Danio rerio leg1.2 – chromosome 6 open reading frame 58

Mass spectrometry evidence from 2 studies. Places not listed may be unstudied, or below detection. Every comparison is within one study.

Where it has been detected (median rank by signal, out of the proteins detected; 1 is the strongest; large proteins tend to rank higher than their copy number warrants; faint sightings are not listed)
atrium [no. 670 of 5300 (1 study)]
eye [no. 570 of 2700 (1 study)]
ventricle [no. 900 of 5000 (1 study)]